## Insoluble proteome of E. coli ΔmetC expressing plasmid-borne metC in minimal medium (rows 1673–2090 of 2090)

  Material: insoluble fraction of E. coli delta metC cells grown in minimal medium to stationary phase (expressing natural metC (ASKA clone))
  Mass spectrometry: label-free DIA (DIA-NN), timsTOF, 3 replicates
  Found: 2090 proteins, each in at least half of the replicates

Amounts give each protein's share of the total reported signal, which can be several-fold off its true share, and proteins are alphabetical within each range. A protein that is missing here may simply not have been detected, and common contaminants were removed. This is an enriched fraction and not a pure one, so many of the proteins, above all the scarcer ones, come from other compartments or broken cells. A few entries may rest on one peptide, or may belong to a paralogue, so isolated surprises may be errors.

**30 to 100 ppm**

  acs
  alaA
  arsC
  brnQ
  chiA
  cobT
  csgG
  csqR
  dgcQ
  entS
  eptB
  etk
  flgC
  gcvR
  glsA1
  hdfR
  hisI
  hisQ
  holC
  lamB
  lptF
  lpxK
  lrhA
  lsrB
  mliC
  nagK
  nrdF
  ogt
  pabC
  pdxY
  phoB
  pspE
  rclA
  rffG
  ribF
  rlmD
  rpmJ
  sdhC
  serB
  shiA
  speC
  srlB
  sseB
  treR
  trhO
  waaJ
  wecB
  wecF
  yacG
  yciF
  yigL
  ymcF
  ynjA
  yqjC

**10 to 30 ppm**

  aaaT
  acpH
  ahr
  alaC
  amyA
  apaG
  apbE
  araF
  argR
  arnC
  aroM
  asnC
  atpB
  basR
  bcr
  bcsB
  bcsZ
  betB
  bglA
  bluR
  bsmA
  btsR
  btuF
  cbl
  ccmE
  ccmH
  cdsA
  chbB
  chbG
  chpB
  clsB
  clsC
  cmoB
  codB
  cohE
  cusS
  cysG
  cysW
  cytR
  dauA
  dcm
  dgcM
  dinJ
  dmsD
  dnaG
  dnaT
  dnaX
  dpiA
  dsdA
  dtpA
  dusC
  dxr
  edd
  elfG
  elyC
  epmA
  eutC
  exoX
  exuR
  fadJ
  fdnG
  fecB
  fecE
  fhuF
  fic
  fldB
  flgB
  flhA
  fliF
  frlR
  frsA
  ftsW
  fucO
  fumC
  gadC
  galR
  galT
  ggaR
  glgP
  glnG
  glnL
  glpD
  glrR
  gltK
  gpr
  gshA
  gsiC
  gsk
  gss
  guaD
  gudD
  hemF
  hexR
  hisM
  holD
  hprS
  hsdS
  htrL
  hybD
  iclR
  inaA
  insE1/insE2/insE3/…
  ispE
  kdpE
  ldcA
  lgt
  lplT
  lpxH
  lpxT
  lsrF
  lysO
  maa
  mak
  matP
  mazF
  mdlA
  melA
  menA
  menC
  metC_Res_4
  metI
  metR
  mglA
  mgtA
  mhpE
  mhpF
  miaA
  mlaE
  mntH
  mntR
  mpaA
  mqsA
  mrdB
  mscM
  mtfA
  murI
  murQ
  mutS
  nadK
  nagC
  nanE
  nanQ
  napA
  nfi
  nfrA
  nlpC
  nnr
  nrdI
  nrdR
  nsrR
  nth
  nudG
  nudI
  nudL
  nuoN
  nupC
  paeA
  pdeA
  pdeI
  pdeK
  pdeL
  pdeN
  pdxA
  phoA
  pitA
  potB
  ppk
  priC
  pspF
  putA
  qseB
  rarA
  ravA
  rcnR
  rdsA
  recG
  recR
  relE
  rfbX
  rffH
  rihA
  rimK
  rlmA
  rlmG
  rluE
  rluF
  rnd
  rnhA
  rnhB
  rnlB
  rnpA
  rpiB
  rpiR
  rseP
  rsmB
  rsmD
  rsmF
  rsmJ
  rstB
  sad
  sanA
  sbcB
  sdiA
  soxS
  srkA
  srlR
  tatA
  tatD
  tauA
  thiH
  tilS
  tmk
  torR
  trmO
  truA
  truD
  tsuA
  tusC
  ubiD
  ubiT
  ubiX
  uidR
  ulaR
  uspC
  uvrB
  uvrC
  uxaA
  uxuR
  waaQ
  waaS
  waaU
  waaY
  wbbL
  wecA
  wecC
  xerC
  xseA
  xylF
  xylR
  yacL
  yadE
  yaeQ
  yaeR
  yafD
  yafS
  yajR
  ybfE
  ybgS
  ybhB
  ybhD
  ybjD
  ybjT
  ycfL
  ychJ
  yciC
  yciE
  ycjF
  ycjG
  ycjY
  yddA
  ydeI
  ydeN
  yecN
  yedI
  yefM
  yegR
  yegU
  yehD
  yehX
  yejF
  yfaY
  yfdX
  yfgG
  yfiC
  ygaC
  ygaZ
  yggU
  yghA
  yghG
  ygjR
  yhbP
  yhcA
  yheT
  yheV
  yhhJ
  yhhN
  yieL
  yihF
  yihG
  yjaH
  yjbQ
  yjcO
  yjiN
  ylaC
  yliI
  yoaC
  ypdB
  ypeB
  ypfH
  yqhA
  yqiA
  yqjE
  yqjK
  yrdB
  yrfG
  ytfJ
  zapD
  zntR
  zur

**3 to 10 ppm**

  arnB
  cheZ
  creB
  dnaQ
  epmC
  fadD
  fetB
  folM
  gsiD
  hemA
  hemD
  hycI
  ilvY
  insH21/insH1/insH2/…
  kduD
  kefF
  lipB
  mdlB
  moeB
  mtgA
  murJ
  mutL
  nadD
  nanY
  napB
  narJ
  nudB
  proW
  pstC
  psuG
  puuC
  puuD
  queD
  recT
  relA
  rimL
  sbcD
  selO
  sodC
  xdhB
  xerD
  xylB
  yafO
  ybaP
  ybbP
  yedJ
  yehS
  yeiE
  yfdI
  ygaV
  ygdG
  yieE
  yphF
  yraQ

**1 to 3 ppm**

| gene | known location |
| --- | --- |
| ftsB | cell inner membrane |